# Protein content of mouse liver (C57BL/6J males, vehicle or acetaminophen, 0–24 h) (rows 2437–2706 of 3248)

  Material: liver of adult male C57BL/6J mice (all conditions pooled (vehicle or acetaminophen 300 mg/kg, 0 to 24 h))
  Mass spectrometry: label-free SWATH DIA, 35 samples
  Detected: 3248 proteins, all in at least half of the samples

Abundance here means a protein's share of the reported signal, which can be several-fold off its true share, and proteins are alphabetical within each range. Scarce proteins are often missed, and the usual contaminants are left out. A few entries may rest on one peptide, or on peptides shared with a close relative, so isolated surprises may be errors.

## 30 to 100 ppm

| gene | protein name |
| --- | --- |
| Abcb10 | ATP-binding cassette sub-family B member 10, mitochondrial |
| Abcb8 | Mitochondrial potassium channel ATP-binding subunit |
| Abhd3 | Phospholipase ABHD3 |
| Abhd6 | Monoacylglycerol lipase ABHD6 |
| Ablim3 | Actin-binding LIM protein 3 |
| Acot9 | Acyl-coenzyme A thioesterase 9, mitochondrial |
| Acy1 | Aminoacylase-1 |
| Adgrl2 | Adhesion G protein-coupled receptor L2 |
| Aif1 | Allograft inflammatory factor 1 |
| Akr1b8 | Aldose reductase-related protein 2 |
| Akr1c20 | Akr1c20 protein |
| Akr1e2 | 1,5-anhydro-D-fructose reductase |
| Ank3 | Ankyrin-3 |
| Api5 | Apoptosis inhibitor 5 |
| Apoc3 | Apolipoprotein C-III |
| Arhgap12 | Rho GTPase-activating protein 12 |
| Arpc1a | Actin-related protein 2/3 complex subunit 1A |
| Arpc1b | Actin-related protein 2/3 complex subunit 1B |
| Ate1 | Arginyl-tRNA--protein transferase 1 |
| Atg3 | Ubiquitin-like-conjugating enzyme ATG3 |
| Atg4a | Cysteine protease ATG4A |
| Atp6v1f | V-type proton ATPase subunit F |
| Baiap2 | BAR/IMD domain-containing adapter protein 2 |
| Bmal1 | Basic helix-loop-helix ARNT-like protein 1 |
| Brd3 | Bromodomain-containing protein 3 |
| Bsdc1 | BSD domain-containing protein 1 |
| Btf3l4 | Transcription factor BTF3 homolog 4 |
| Bub3 | Mitotic checkpoint protein BUB3 |
| C5 | Complement C5 |
| Calcoco1 | Calcium-binding and coiled-coil domain-containing protein 1 |
| Camsap2 | Calmodulin-regulated spectrin-associated protein 2 |
| Capns1 | Calpain small subunit 1 |
| Carm1 | Histone-arginine methyltransferase CARM1 |
| Ccdc22 | Coiled-coil domain-containing protein 22 |
| Cdc42 | Cell division control protein 42 homolog |
| Cdh1 | Cadherin-1 |
| Cdk4 | Cyclin-dependent kinase 4 |
| Cers2 | Ceramide synthase 2 |
| Cfb | Complement factor B |
| Cgnl1 | Cingulin-like protein 1 |
| Chd7 | Chromodomain-helicase-DNA-binding protein 7 |
| Chia | Acidic mammalian chitinase |
| Chordc1 | Cysteine and histidine-rich domain-containing protein 1 |
| Cox11 | Cytochrome c oxidase assembly protein COX11, mitochondrial |
| Cp | Ceruloplasmin |
| Cpq | Carboxypeptidase Q |
| Cryzl2 | Quinone oxidoreductase-like protein 2 |
| Csnk1d/Csnk1e | Casein kinase I isoform delta |
| Ctrb1 | Chymotrypsinogen B |
| Ctsb | Cathepsin B |
| Ctsz | Cathepsin Z |
| Cyb5a | Cytochrome b5 |
| Cybc1 | Cytochrome b-245 chaperone 1 |
| Cyp17a1 | Steroid 17-alpha-hydroxylase/17,20 lyase |
| Cyp2b10 | Cytochrome P450 2B10 |
| Cyp4f13 | Cytochrome P450 CYP4F13 |
| Daam1 | Disheveled-associated activator of morphogenesis 1 |
| Dbnl | Drebrin-like protein |
| Dcaf11 | DDB1- and CUL4-associated factor 11 |
| Dctn3 | Dynactin subunit 3 |
| Ddrgk1 | DDRGK domain-containing protein 1 |
| Ddx5 | Probable ATP-dependent RNA helicase DDX5 |
| Dhrsx | Polyprenol dehydrogenase |
| Dhx37 | DEAH (Asp-Glu-Ala-His) box polypeptide 37 |
| Dhx58 | ATP-dependent RNA helicase DHX58 |
| Dkc1 | H/ACA ribonucleoprotein complex subunit DKC1 |
| Dnm2 | Dynamin-2 |
| Dpy19l1 | Protein C-mannosyl-transferase DPY19L1 |
| Dtnb | Dystrobrevin beta |
| Dync1li1 | Cytoplasmic dynein 1 light intermediate chain 1 |
| Echdc1 | Ethylmalonyl-CoA decarboxylase |
| Eef1e1 | Eukaryotic translation elongation factor 1 epsilon-1 |
| Eif3h | Eukaryotic translation initiation factor 3 subunit H |
| Elovl2 | Very long chain fatty acid elongase 2 |
| Epn1 | Epsin-1 |
| Eps15l1 | Epidermal growth factor receptor substrate 15-like 1 |
| Etnk2 | Ethanolamine kinase 2 |
| Faf1 | FAS-associated factor 1 |
| Fam210b | Protein FAM210B, mitochondrial |
| Fastkd5 | FAST kinase domain-containing protein 5, mitochondrial |
| Fetub | Fetuin-B |
| Fkbp9 | Peptidyl-prolyl cis-trans isomerase FKBP9 |
| Fuom | Fucose mutarotase |
| Gale | UDP-glucose 4-epimerase |
| Gamt | Guanidinoacetate N-methyltransferase |
| Gar1 | H/ACA ribonucleoprotein complex subunit 1 |
| Gatad2b | Transcriptional repressor p66-beta |
| Get3 | ATPase GET3 |
| Gfm1 | Elongation factor G, mitochondrial |
| Gfpt1 | Glutamine--fructose-6-phosphate aminotransferase [isomerizing] 1 |
| Gjb1 | Gap junction beta-1 protein |
| Glg1 | Golgi apparatus protein 1 |
| Gpld1 | Phosphatidylinositol-glycan-specific phospholipase D |
| Gpr107 | Protein GPR107 |
| Gpx3 | Glutathione peroxidase 3 |
| Grb2 | Growth factor receptor-bound protein 2 |
| Grk2 | Beta-adrenergic receptor kinase 1 |
| Gstm4 | Glutathione S-transferase Mu 4 |
| Gtf2b | Transcription initiation factor IIB |
| Gyg1 | Glycogenin-1 |
| H2-Q10 | H-2 class I histocompatibility antigen, Q10 alpha chain |
| Hbb-b2 | Hemoglobin subunit beta-2 |
| Hectd1 | E3 ubiquitin-protein ligase HECTD1 |
| Hnmt | Histamine N-methyltransferase |
| Hnrnph2 | Heterogeneous nuclear ribonucleoprotein H2 |
| Hras | GTPase HRas |
| Hrg | Histidine-rich glycoprotein |
| Hs1bp3 | HCLS1-binding protein 3 |
| Hspa14 | Heat shock 70 kDa protein 14 |
| Ighm | Immunoglobulin heavy constant mu |
| Ilf2 | Interleukin enhancer-binding factor 2 |
| Impdh2 | Inosine-5'-monophosphate dehydrogenase 2 |
| Inpp5f | Phosphatidylinositide phosphatase SAC2 |
| Irf2bp2 | Interferon regulatory factor 2-binding protein 2 |
| Itga1 | Integrin alpha-1 |
| Itpkc | Inositol-trisphosphate 3-kinase C |
| Iyd | Iodotyrosine deiodinase 1 |
| Kalrn | Kalirin |
| Krr1 | KRR1 small subunit processome component homolog |
| Lrrc47 | Leucine-rich repeat-containing protein 47 |
| Magt1 | Dolichyl-diphosphooligosaccharide--protein glycosyltransferase subunit MAGT1 |
| Man1a1 | Mannosyl-oligosaccharide 1,2-alpha-mannosidase IA |
| Map3k15/Map3k5 | Mitogen-activated protein kinase kinase kinase 15 |
| Mapk14 | Mitogen-activated protein kinase 14 |
| Mat2a | S-adenosylmethionine synthase isoform type-2 |
| Mcam | Cell surface glycoprotein MUC18 |
| Metap1 | Methionine aminopeptidase 1 |
| Mff | Mitochondrial fission factor |
| Miga2 | Mitoguardin 2 |
| Mindy3 | Ubiquitin carboxyl-terminal hydrolase MINDY-3 |
| Mknk1 | MAP kinase-interacting serine/threonine-protein kinase 1 |
| Mmaa | Methylmalonic aciduria type A homolog, mitochondrial |
| Morc3 | MORC family CW-type zinc finger protein 3 |
| Mphosph8 | M-phase phosphoprotein 8 |
| Mrpl11 | Large ribosomal subunit protein uL11m |
| Mrpl22 | Large ribosomal subunit protein uL22m |
| Mrpl40 | Large ribosomal subunit protein mL40 |
| Mrpl41 | Large ribosomal subunit protein mL41 |
| Mrpl46 | Large ribosomal subunit protein mL46 |
| Mrpl54 | Large ribosomal subunit protein mL54 |
| Mrpl9 | Large ribosomal subunit protein bL9m |
| Mrps2 | Small ribosomal subunit protein uS2m |
| Mrps5 | Small ribosomal subunit protein uS5m |
| Mrps6 | Small ribosomal subunit protein bS6m |
| Mrps7 | Small ribosomal subunit protein uS7m |
| Mtco1 | Cytochrome c oxidase subunit 1 |
| Mtg1 | Mitochondrial ribosome-associated GTPase 1 |
| Mtpap | Poly(A) RNA polymerase, mitochondrial |
| Mycbp | c-Myc-binding protein |
| Myh14 | Myosin-14 |
| Myl2 | Myosin regulatory light chain 2, ventricular/cardiac muscle isoform |
| Nat8b-ps/Nat8f1 | N-acetyltransferase 8B |
| Ndufa3 | NADH dehydrogenase [ubiquinone] 1 alpha subcomplex subunit 3 |
| Nfkb1 | Nuclear factor NF-kappa-B p105 subunit |
| Nisch | Nischarin |
| Nmi | N-myc-interactor |
| Nol6 | Nucleolar protein 6 |
| Npepl1 | Probable aminopeptidase NPEPL1 |
| Nsdhl | Sterol-4-alpha-carboxylate 3-dehydrogenase, decarboxylating |
| Nudcd1 | NudC domain-containing protein 1 |
| Nup133 | Nuclear pore complex protein Nup133 |
| Ociad1 | OCIA domain-containing protein 1 |
| Osgep | tRNA N6-adenosine threonylcarbamoyltransferase |
| Otud4 | OTU domain-containing protein 4 |
| Pacsin2 | Protein kinase C and casein kinase substrate in neurons protein 2 |
| Pdcd11 | Protein RRP5 homolog |
| Pdhx | Pyruvate dehydrogenase protein X component, mitochondrial |
| Pfdn5 | Prefoldin subunit 5 |
| Pfkp | ATP-dependent 6-phosphofructokinase, platelet type |
| Phax | Phosphorylated adapter RNA export protein |
| Phpt1 | 14 kDa phosphohistidine phosphatase |
| Pitpnb | Phosphatidylinositol transfer protein beta isoform |
| Pkn2 | Serine/threonine-protein kinase N2 |
| Plin5 | Perilipin-5 |
| Plpbp | Pyridoxal phosphate homeostasis protein |
| Ppcs | Phosphopantothenate--cysteine ligase |
| Ppil1 | Peptidyl-prolyl cis-trans isomerase-like 1 |
| Ppil4 | Peptidyl-prolyl cis-trans isomerase-like 4 |
| Ppp2r2a | Serine/threonine-protein phosphatase 2A 55 kDa regulatory subunit B alpha isoform |
| Ppt1 | Palmitoyl-protein thioesterase 1 |
| Preb | Guanine nucleotide-exchange factor SEC12 |
| Prkd2 | Serine/threonine-protein kinase D2 |
| Prkg1 | cGMP-dependent protein kinase 1 |
| Prpf3 | U4/U6 small nuclear ribonucleoprotein Prp3 |
| Psip1 | PC4 and SFRS1-interacting protein |
| Psmb5 | Proteasome subunit beta type-5 |
| Psmd4 | 26S proteasome non-ATPase regulatory subunit 4 |
| Q5EBG8 | Uncharacterized protein C1orf50 homolog |
| Q8WUR0 | Protein C19orf12 homolog |
| Qki | KH domain-containing RNA-binding protein QKI |
| Ran | GTP-binding nuclear protein Ran |
| Rars2 | Probable arginine--tRNA ligase, mitochondrial |
| Rbm39 | RNA-binding protein 39 |
| Rbp1 | Retinol-binding protein 1 |
| Rela | Transcription factor p65 |
| Rexo2 | Oligoribonuclease, mitochondrial |
| Rmdn1 | Regulator of microtubule dynamics protein 1 |
| Rnf31 | E3 ubiquitin-protein ligase RNF31 |
| Rpl36a | Large ribosomal subunit protein eL42 |
| Ruvbl1 | RuvB-like 1 |
| Scly | Selenocysteine lyase |
| Sdf2l1 | Stromal cell-derived factor 2-like protein 1 |
| Sec11a | Signal peptidase complex catalytic subunit SEC11A |
| Sec16b | Protein transport protein Sec16B |
| Sephs1 | Selenide, water dikinase 1 |
| Serpina3m | Serine protease inhibitor A3M |
| Serpinh1 | Serpin H1 |
| Sgk2 | Serine/threonine-protein kinase Sgk2 |
| Shank3 | SH3 and multiple ankyrin repeat domains protein 3 |
| Slc25a24 | Mitochondrial adenyl nucleotide antiporter SLC25A24 |
| Slc35e1 | Solute carrier family 35 member E1 |
| Slc4a2 | Anion exchange protein 2 |
| Smad2 | Mothers against decapentaplegic homolog 2 |
| Snap29 | Synaptosomal-associated protein 29 |
| Snx6 | Sorting nexin-6 |
| Sri | Sorcin |
| Srprb | Signal recognition particle receptor subunit beta |
| Srrm1 | Serine/arginine repetitive matrix protein 1 |
| Srsf1 | Serine/arginine-rich splicing factor 1 |
| Srsf6 | Serine/arginine-rich splicing factor 6 |
| Srsf9 | Serine/arginine-rich splicing factor 9 |
| Stab1 | Stabilin-1 |
| Stau1 | Double-stranded RNA-binding protein Staufen homolog 1 |
| Strbp | Spermatid perinuclear RNA-binding protein |
| Strip1 | Striatin-interacting protein 1 |
| Sts | Steryl-sulfatase |
| Sugt1 | Protein SGT1 homolog |
| Supt16h | FACT complex subunit SPT16 |
| Synrg | Synergin gamma |
| Tagln | Transgelin |
| Taok3 | Serine/threonine-protein kinase TAO3 |
| Tapbpl | Tapasin-related protein |
| Tbcel | Tubulin-specific chaperone cofactor E-like protein |
| Tbxas1 | Thromboxane-A synthase |
| Tcea1 | Transcription elongation factor A protein 1 |
| Tdrd7 | Tudor domain-containing protein 7 |
| Thop1 | Thimet oligopeptidase |
| Thrsp | Thyroid hormone-inducible hepatic protein |
| Thtpa | Thiamine-triphosphatase |
| Tinagl1 | Tubulointerstitial nephritis antigen-like |
| Tm9sf2 | Transmembrane 9 superfamily member 2 |
| Tm9sf4 | Transmembrane 9 superfamily member 4 |
| Tmem205 | Transmembrane protein 205 |
| Tmem259 | Membralin |
| Tpm1 | Tropomyosin alpha-1 chain |
| Tpm2 | Tropomyosin beta chain |
| Trim14 | Tripartite motif-containing protein 14 |
| Trim21 | E3 ubiquitin-protein ligase TRIM21 |
| Trmt61a | tRNA (adenine(58)-N(1))-methyltransferase catalytic subunit TRMT61A |
| Ube2k | Ubiquitin-conjugating enzyme E2 K |
| Ublcp1 | Ubiquitin-like domain-containing CTD phosphatase 1 |
| Ubqln1 | Ubiquilin-1 |
| Ubr3 | E3 ubiquitin-protein ligase UBR3 |
| Ufsp2 | Ufm1-specific protease 2 |
| Usp48 | Ubiquitin carboxyl-terminal hydrolase 48 |
| Vac14 | Protein VAC14 homolog |
| Vcpip1 | Deubiquitinating protein VCPIP1 |
| Vps18 | Vacuolar protein sorting-associated protein 18 homolog |
| Vps29 | Vacuolar protein sorting-associated protein 29 |
| Vta1 | Vacuolar protein sorting-associated protein VTA1 homolog |
| Vwf | von Willebrand factor |
| Wapl | Wings apart-like protein homolog |
| Xab2 | Pre-mRNA-splicing factor SYF1 |
| Yeats4 | YEATS domain-containing protein 4 |
| Ythdf3 | YTH domain-containing family protein 3 |
| Ywhab | 14-3-3 protein beta/alpha |
| Ywhag | 14-3-3 protein gamma |
| Ywhaq | 14-3-3 protein theta |
| Zbtb20 | Zinc finger and BTB domain-containing protein 20 |
| Zyx | Zyxin |